## Leishmania donovani LDBPK_330960 40S ribosomal protein S3, putative

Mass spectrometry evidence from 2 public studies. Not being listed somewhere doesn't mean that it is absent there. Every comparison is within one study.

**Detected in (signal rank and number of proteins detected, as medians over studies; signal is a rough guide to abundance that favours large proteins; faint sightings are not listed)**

• cultured cells; #65 of 5800 (2 studies, 24 to 110)
• axenic amastigotes; #430 of 2500 (1 study)

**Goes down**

• 48 h putrescine starvation vs putrescine-supplemented 0 h, in Leishmania donovani ornithine decarboxylase deletion (del-odc) promastigotes: 1.7× (n=3)